== Chloride channel protein 2 (Clcn2) in Rattus norvegicus ==

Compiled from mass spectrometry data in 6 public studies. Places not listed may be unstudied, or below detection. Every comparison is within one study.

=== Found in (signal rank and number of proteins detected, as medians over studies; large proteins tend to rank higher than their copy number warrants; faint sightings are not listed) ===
cerebellar white matter | no. 2400 of 4900 (1 study)
cerebellum molecular layer | no. 2600 of 5100 (1 study)
spermatocytes | no. 2600 of 4300 (1 study)
spinal cord | no. 3300 of 6200 (3 studies, 1600 to 3400)

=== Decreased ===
membrane-enriched fraction of rat L6 myoblast cell line differentiated into myotubes; 7-day myotubes vs undifferentiated myoblasts: 1.5x (n=3)